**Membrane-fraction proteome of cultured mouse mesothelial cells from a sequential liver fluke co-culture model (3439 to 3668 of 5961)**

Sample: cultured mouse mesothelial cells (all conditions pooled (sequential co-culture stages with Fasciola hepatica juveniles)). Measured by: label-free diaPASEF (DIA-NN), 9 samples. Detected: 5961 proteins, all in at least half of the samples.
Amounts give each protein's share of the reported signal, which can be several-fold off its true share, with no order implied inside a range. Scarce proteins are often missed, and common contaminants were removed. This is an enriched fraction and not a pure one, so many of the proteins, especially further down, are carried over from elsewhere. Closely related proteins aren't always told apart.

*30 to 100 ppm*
2410002F23Rik (RIKEN cDNA 2410002F23 gene); Aamp (Angio-associated migratory cell protein); Abcb10 (ATP-binding cassette sub-family B member 10, mitochondrial): annotated in: mitochondrion; Acacb/Acaca (Acetyl-CoA carboxylase 2): annotated in: mitochondrion; Actr10 (Actin-related protein 10): annotated in: cytoplasm and cytoskeleton; Add2 (Beta-adducin): annotated in: cytoplasm and cytoskeleton; Adm (Pro-adrenomedullin): annotated in: secreted; Aebp2 (Zinc finger protein AEBP2): annotated in: nucleus; Aig1 (Androgen-induced gene 1 protein): annotated in: cell membrane; Anapc4 (Anaphase-promoting complex subunit 4): annotated in: nucleus; Anapc5 (Anaphase-promoting complex subunit 5): annotated in: nucleus and cytoplasm; Ankfy1 (Rabankyrin-5): annotated in: cytoplasm and endosome membrane; Ankh (Mineralization regulator ANKH): annotated in: cell membrane; Ankrd17 (Ankyrin repeat domain-containing protein 17): annotated in: cytoplasm and nucleus; Arhgap17 (Rho GTPase-activating protein 17): annotated in: membrane and cytoplasm; Arhgef2 (Rho guanine nucleotide exchange factor 2): annotated in: cytoplasm and cytoskeleton; Arhgef40 (Rho guanine nucleotide exchange factor 40): annotated in: cytoplasm; Arih1 (E3 ubiquitin-protein ligase ARIH1): annotated in: cytoplasm and nucleus; Armc8 (Armadillo repeat-containing protein 8): annotated in: nucleus and cytoplasm; Arsa (Arylsulfatase A): annotated in: endoplasmic reticulum and lysosome; Ascc2 (Activating signal cointegrator 1 complex subunit 2): annotated in: nucleus; Asns (Asparagine synthetase [glutamine-hydrolyzing]); Atf7ip (Activating transcription factor 7-interacting protein 1): annotated in: nucleus.
Atp13a3 (Polyamine-transporting ATPase 13A3): annotated in: recycling endosome membrane and early endosome membrane; Atp23 (Mitochondrial inner membrane protease ATP23 homolog); Atp6v1f (V-type proton ATPase subunit F): annotated in: cytoplasmic vesicle and secretory vesicle; Atrx (Transcriptional regulator ATRX): annotated in: nucleus and chromosome; BC004004 (cDNA sequence BC004004); Blvra (Biliverdin reductase A): annotated in: cytoplasm and cytosol; Bnip3l (BCL2/adenovirus E1B 19 kDa protein-interacting protein 3-like): annotated in: nucleus and endoplasmic reticulum; Brox (BRO1 domain-containing protein BROX): annotated in: nucleus; C2cd2 (C2 domain-containing protein 2): annotated in: membrane; Capn1 (Calpain-1 catalytic subunit): annotated in: cytoplasm and cell membrane; Carmil1 (F-actin-uncapping protein LRRC16A): annotated in: cytoplasm and cytoskeleton; Cav2 (Caveolin-2): annotated in: nucleus and cytoplasm; Cbll1 (E3 ubiquitin-protein ligase Hakai): annotated in: nucleus and nucleoplasm; Ccdc6 (Coiled-coil domain-containing protein 6): annotated in: cytoplasm and cytoskeleton; Ccdc93 (Coiled-coil domain-containing protein 93): annotated in: early endosome; Cdc23 (Cell division cycle protein 23 homolog); Cdyl (Chromodomain Y-like protein): annotated in: nucleus and chromosome; Chchd5 (Coiled-coil-helix-coiled-coil-helix domain-containing protein 5): annotated in: mitochondrion; Chordc1 (Cysteine and histidine-rich domain-containing protein 1); Cmtr1 (Cap-specific mRNA (nucleoside-2'-O-)-methyltransferase 1): annotated in: nucleus; Cnot2 (CCR4-NOT transcription complex subunit 2): annotated in: cytoplasm and nucleus; Cntnap1 (Contactin-associated protein 1): annotated in: membrane and cell junction; Cog1 (Conserved oligomeric Golgi complex subunit 1): annotated in: Golgi.
Commd4 (COMM domain-containing protein 4): annotated in: cytoplasm and nucleus; Coq4 (Ubiquinone biosynthesis protein COQ4 homolog, mitochondrial): annotated in: mitochondrion; Coq5 (2-methoxy-6-polyprenyl-1,4-benzoquinol methylase, mitochondrial): annotated in: mitochondrion; Cul4a (Cullin-4A); Cyp2d26 (Cytochrome P450 2D26): annotated in: endoplasmic reticulum and microsome membrane; Dbr1 (Lariat debranching enzyme): annotated in: nucleus; Dclk1 (Serine/threonine-protein kinase DCLK1); Dctn6 (Dynactin subunit 6): annotated in: cytoplasm and cytoskeleton; Dda1 (DET1- and DDB1-associated protein 1); Ddt (D-dopachrome decarboxylase): annotated in: cytoplasm; Ddx31 (ATP-dependent DNA helicase DDX31): annotated in: nucleus and nucleolus; Ddx3y/Ddx3x (ATP-dependent RNA helicase DDX3Y): annotated in: cytoplasm and nucleus; Ddx50 (ATP-dependent RNA helicase DDX50): annotated in: nucleus and nucleolus; Ddx51 (ATP-dependent RNA helicase DDX51): annotated in: nucleus and nucleolus; Dera (Deoxyribose-phosphate aldolase): annotated in: cytoplasm and cytoplasmic granule; Dgat1 (Diacylglycerol O-acyltransferase 1): annotated in: endoplasmic reticulum; Dhdds (Dehydrodolichyl diphosphate synthase complex subunit Dhdds): annotated in: endoplasmic reticulum; Dido1 (Death-inducer obliterator 1): annotated in: cytoplasm and nucleus; Dnajb6 (DnaJ homolog subfamily B member 6): annotated in: cytoplasm and perinuclear region; Dnajc15 (DnaJ homolog subfamily C member 15): annotated in: mitochondrion; Dnajc2 (DnaJ homolog subfamily C member 2): annotated in: nucleus and cytoplasm; Dse (Dermatan-sulfate epimerase): annotated in: endoplasmic reticulum and Golgi; Eepd1 (Endonuclease/exonuclease/phosphatase family domain-containing protein 1).
Eogt (EGF domain-specific O-linked N-acetylglucosamine transferase): annotated in: endoplasmic reticulum; Epb41l4b (Band 4.1-like protein 4B): annotated in: cytoplasm and cell junction; Epn2 (Epsin-2): annotated in: cytoplasm; Exoc3 (Exocyst complex component 3): annotated in: cytoplasm and perinuclear region; Exoc7 (Exocyst complex component 7): annotated in: cytoplasm and cytosol; Fbxo28 (F-box only protein 28): annotated in: chromosome and centromere; Fmc1 (Protein FMC1 homolog): annotated in: mitochondrion; Fmnl2 (Formin-like protein 2); Frg1 (Protein FRG1): annotated in: nucleus and cajal body; Frk (Tyrosine-protein kinase FRK): annotated in: cytoplasm and nucleus; Fto (Alpha-ketoglutarate-dependent dioxygenase FTO): annotated in: nucleus and cytoplasm; Furin (Furin): annotated in: Golgi and cell membrane; Fv4 (Retrovirus-related Env polyprotein from Fv-4 locus); Fyn (Tyrosine-protein kinase Fyn): annotated in: cytoplasm and nucleus; Fzd7 (Frizzled-7): annotated in: cell membrane and endosome membrane; Gipc1 (PDZ domain-containing protein GIPC1): annotated in: cytoplasm and membrane; Gle1 (mRNA export factor GLE1): annotated in: nucleus and cytoplasm; Gmfb (Glia maturation factor beta); Gnptg (N-acetylglucosamine-1-phosphotransferase subunit gamma): annotated in: secreted and Golgi; Gorab (RAB6-interacting golgin): annotated in: cytoplasm and Golgi; Gpatch8 (G patch domain-containing protein 8); Gstm7 (Glutathione S-transferase Mu 7): annotated in: cytoplasm; Gstz1 (Maleylacetoacetate isomerase): annotated in: cytoplasm.
Hars2 (Histidine--tRNA ligase, mitochondrial): annotated in: mitochondrion; Hdac3 (Histone deacetylase 3): annotated in: nucleus and chromosome; Hexim1 (Protein HEXIM1): annotated in: nucleus and cytoplasm; Hint1 (Adenosine 5'-monophosphoramidase HINT1): annotated in: cytoplasm and nucleus; Htra1 (Serine protease HTRA1): annotated in: cell membrane and secreted; Idua (Alpha-L-iduronidase): annotated in: lysosome; Inf2 (Inverted formin-2): annotated in: cytoplasm and perinuclear region; Ints1 (Integrator complex subunit 1): annotated in: nucleus; Ints7 (Integrator complex subunit 7): annotated in: nucleus and chromosome; Ipo9 (Importin-9): annotated in: cytoplasm and nucleus; Isca2 (Iron-sulfur cluster assembly 2 homolog, mitochondrial): annotated in: mitochondrion; Itga7 (Integrin alpha-7): annotated in: membrane; Katnb1 (Katanin p80 WD40 repeat-containing subunit B1): annotated in: cytoplasm and cytoskeleton; Kif11 (Kinesin-like protein KIF11): annotated in: cytoplasm and cytoskeleton; Kif13b (Kinesin family member 13B); Klhl22 (Kelch-like protein 22): annotated in: cytoplasm and cytosol; Kpna1 (Importin subunit alpha-5): annotated in: cytoplasm and nucleus; Lemd3 (Inner nuclear membrane protein Man1): annotated in: nucleus; Leng8 (Leukocyte receptor cluster member 8 homolog); Lias (Lipoyl synthase, mitochondrial): annotated in: mitochondrion; Llgl1 (Lethal(2) giant larvae protein homolog 1): annotated in: early endosome membrane and Golgi; Lrch1 (Leucine-rich repeat and calponin homology domain-containing protein 1): annotated in: cytoplasm; Lrch4 (Leucine-rich repeat and calponin homology domain-containing protein 4): annotated in: cell membrane.
Lrrc40 (Leucine-rich repeat-containing protein 40); Luc7l (Putative RNA-binding protein Luc7-like 1); Lyrm7 (Complex III assembly factor LYRM7): annotated in: mitochondrion; Man1b1 (Endoplasmic reticulum mannosyl-oligosaccharide 1,2-alpha-mannosidase): annotated in: endoplasmic reticulum; Man2c1 (Alpha-mannosidase 2C1): annotated in: cytoplasm; Marchf6 (E3 ubiquitin-protein ligase MARCHF6): annotated in: endoplasmic reticulum; Med10 (Mediator of RNA polymerase II transcription subunit 10): annotated in: nucleus; Med30 (Mediator of RNA polymerase II transcription subunit 30): annotated in: nucleus; Mki67 (Proliferation marker protein Ki-67): annotated in: chromosome and nucleus; Mns1 (Meiosis-specific nuclear structural protein 1): annotated in: nucleus and cytoplasm; Mrs2 (Magnesium transporter MRS2 homolog, mitochondrial): annotated in: mitochondrion; Msh6 (DNA mismatch repair protein Msh6): annotated in: nucleus and chromosome; Mtrf1l (Peptide chain release factor 1-like, mitochondrial): annotated in: mitochondrion; Myo5b/Myo5a (Unconventional myosin-Vb): annotated in: cytoplasm; Naa20 (N-alpha-acetyltransferase 20): annotated in: cytoplasm and nucleus; Nacc1 (Nucleus accumbens-associated protein 1): annotated in: nucleus and cytoplasm; Nckap1 (Nck-associated protein 1): annotated in: cell membrane and cell projection; Nelfa (Negative elongation factor A): annotated in: nucleus; Niban1 (Protein Niban 1): annotated in: cytoplasm and membrane; Nol8 (Nucleolar protein 8): annotated in: nucleus and nucleolus; Nop53 (Ribosome biogenesis protein NOP53): annotated in: nucleus and nucleolus; Nosip (Nitric oxide synthase-interacting protein): annotated in: cytoplasm and nucleus; Nptxr (Neuronal pentraxin receptor): annotated in: membrane.
Nrp1 (Neuropilin-1): annotated in: mitochondrion and cell membrane; Nudcd2 (NudC domain-containing protein 2): annotated in: chromosome and centromere; Osgepl1 (tRNA N6-adenosine threonylcarbamoyltransferase, mitochondrial): annotated in: mitochondrion; Pard3 (Partitioning defective 3 homolog): annotated in: cytoplasm and endomembrane system; Pcyt1a (Choline-phosphate cytidylyltransferase A): annotated in: cytoplasm and cytosol; Pdxk (Pyridoxal kinase): annotated in: cytoplasm and cytosol; Phf3 (PHD finger protein 3); Phldb1 (Pleckstrin homology-like domain family B member 1); Pik3c3 (Phosphatidylinositol 3-kinase catalytic subunit type 3): annotated in: midbody and late endosome; Pik3r4 (Phosphoinositide 3-kinase regulatory subunit 4): annotated in: late endosome and cytoplasmic vesicle; Pin4 (Peptidyl-prolyl cis-trans isomerase NIMA-interacting 4): annotated in: nucleus and nucleolus; Pithd1 (PITH domain-containing protein 1): annotated in: cytoplasm; Pkd2 (Polycystin-2): annotated in: cell projection and cilium membrane; Pla2g12a (Group XIIA secretory phospholipase A2): annotated in: secreted and cytoplasm; Pla2g15 (Lysosomal phospholipase A and acyltransferase): annotated in: secreted and lysosome; Pla2g4a (Cytosolic phospholipase A2): annotated in: cytoplasm and Golgi; Pltp (Phospholipid transfer protein): annotated in: secreted and nucleus; Pnpla2 (Patatin-like phospholipase domain-containing protein 2): annotated in: lipid droplet and cell membrane; Pold2 (DNA polymerase delta subunit 2): annotated in: nucleus; Polr2d (DNA-directed RNA polymerase II subunit RPB4): annotated in: nucleus; Porcn (Protein-serine O-palmitoleoyltransferase porcupine): annotated in: endoplasmic reticulum; Ppfia1 (Ppfia1 protein); Ppil3 (Peptidyl-prolyl cis-trans isomerase-like 3).
Ppil4 (Peptidyl-prolyl cis-trans isomerase-like 4): annotated in: nucleus; Ppm1l (Protein phosphatase 1L): annotated in: membrane; Pradc1 (Protease-associated domain-containing protein 1): annotated in: secreted; Prim2 (DNA primase large subunit); Prkci (Protein kinase C iota type): annotated in: cytoplasm and membrane; Prpsap1 (Phosphoribosyl pyrophosphate synthase-associated protein 1); Prrc2a (Protein PRRC2A): annotated in: cytoplasm and nucleus; Prss22 (Brain-specific serine protease 4); Ptk2 (Focal adhesion kinase 1): annotated in: cell junction and focal adhesion; Ptpa (Serine/threonine-protein phosphatase 2A activator): annotated in: cytoplasm and nucleus; Ptprk (Receptor-type tyrosine-protein phosphatase kappa): annotated in: membrane; Ranbp3 (Ran-binding protein 3): annotated in: cytoplasm and nucleus; Rbm27 (RNA-binding protein 27): annotated in: cytoplasm and nucleus; Rbm33 (RNA-binding protein 33): annotated in: nucleus and cytoplasm; Rbm6 (RNA binding motif protein 6); Rfc1 (Replication factor C subunit 1): annotated in: nucleus; Rgl2 (Ral guanine nucleotide dissociation stimulator-like 2); Rnaseh2a (Ribonuclease H2 subunit A): annotated in: nucleus; Rnf121 (E3 ubiquitin ligase Rnf121): annotated in: endoplasmic reticulum; Rnf149 (E3 ubiquitin-protein ligase RNF149): annotated in: membrane; Rspry1 (RING finger and SPRY domain-containing protein 1): annotated in: secreted; Selenom (Selenoprotein M): annotated in: cytoplasm and perinuclear region; Slc12a6 (Solute carrier family 12 member 6): annotated in: cell membrane and basolateral cell membrane.
Slc20a1 (Sodium-dependent phosphate transporter 1): annotated in: cell membrane; Slc25a32 (Solute carrier family 25 member 32): annotated in: mitochondrion; Slc25a35 (Solute carrier family 25 member 35): annotated in: mitochondrion; Slc25a39 (Mitochondrial glutathione transporter SLC25A39): annotated in: mitochondrion; Slc30a6 (Zinc transporter 6): annotated in: Golgi; Slc31a1 (High affinity copper uptake protein 1): annotated in: cell membrane and early endosome membrane; Slc9a6 (Sodium/hydrogen exchanger 6): annotated in: endosome membrane and recycling endosome membrane; Smarcb1 (SWI/SNF-related matrix-associated actin-dependent regulator of chromatin subfamily B member 1): annotated in: nucleus; Smarcc2 (SWI/SNF complex subunit SMARCC2): annotated in: nucleus; Spg7 (Mitochondrial inner membrane m-AAA protease component paraplegin): annotated in: mitochondrion; Srek1 (Splicing regulatory glutamine/lysine-rich protein 1): annotated in: nucleus; Ssu72 (RNA polymerase II subunit A C-terminal domain phosphatase SSU72): annotated in: nucleus and cytoplasm; Stat5a/Stat5b (Signal transducer and activator of transcription 5A): annotated in: cytoplasm and nucleus; Stk16 (Serine/threonine-protein kinase 16): annotated in: cytoplasm and perinuclear region; Stk38 (Serine/threonine-protein kinase 38): annotated in: nucleus and cytoplasm; Suox (Sulfite oxidase, mitochondrial): annotated in: mitochondrion; Syap1 (Synapse-associated protein 1): annotated in: cytoplasm and perinuclear region; Tbc1d10b (TBC1 domain family member 10B): annotated in: cytoplasm; Tbc1d5 (TBC1 domain family member 5): annotated in: endosome membrane and cytoplasmic vesicle; Tcea1 (Transcription elongation factor A protein 1): annotated in: nucleus; Tecpr1 (Tectonin beta-propeller repeat-containing protein 1): annotated in: cytoplasmic vesicle and autophagosome membrane; Tes (Testin): annotated in: cytoplasm and cell junction; Thbs1 (Thrombospondin-1): annotated in: secreted and cell surface.
Tle3/Tle4 (Transducin-like enhancer protein 3): annotated in: nucleus; Tmem161b (Transmembrane protein 161B): annotated in: cell membrane; Tmem63a (Mechanosensitive cation channel TMEM63A): annotated in: lysosome and early endosome membrane; Tmem9b (Transmembrane protein 9B): annotated in: lysosome and early endosome membrane; Tnks1bp1 (182 kDa tankyrase-1-binding protein): annotated in: nucleus and cytoplasm; Toe1 (Target of EGR1 protein 1): annotated in: nucleus and nucleolus; Tollip (Toll-interacting protein): annotated in: cytoplasm and endosome; Trim27 (Zinc finger protein RFP): annotated in: nucleus and cytoplasm; Trpm7 (Transient receptor potential cation channel subfamily M member 7): annotated in: cell membrane and cytoplasmic vesicle membrane; Tsr1 (Pre-rRNA-processing protein TSR1 homolog): annotated in: nucleus and nucleolus; Tusc3 (Dolichyl-diphosphooligosaccharide--protein glycosyltransferase subunit TUSC3): annotated in: endoplasmic reticulum; Txlna (Alpha-taxilin); Txnip (Thioredoxin-interacting protein): annotated in: cytoplasm; Ubac2 (Ubiquitin-associated domain-containing protein 2): annotated in: endoplasmic reticulum; Ube2e1 (Ubiquitin-conjugating enzyme E2 E1): annotated in: nucleus; Ube4b (Ubiquitin conjugation factor E4 B): annotated in: cytoplasm and nucleus; Ubr4 (E3 ubiquitin-protein ligase UBR4): annotated in: cytoplasm and cytoskeleton; Ugcg (Ceramide glucosyltransferase): annotated in: Golgi; Uxs1 (UDP-glucuronic acid decarboxylase 1): annotated in: Golgi; Xpnpep3 (Xaa-Pro aminopeptidase 3): annotated in: mitochondrion and cytoplasm; Xrcc6 (X-ray repair cross-complementing protein 6): annotated in: nucleus and chromosome; Zcchc8 (Zinc finger CCHC domain-containing protein 8): annotated in: nucleus and nucleoplasm; Zdhhc17 (Palmitoyltransferase ZDHHC17): annotated in: Golgi and cytoplasmic vesicle membrane.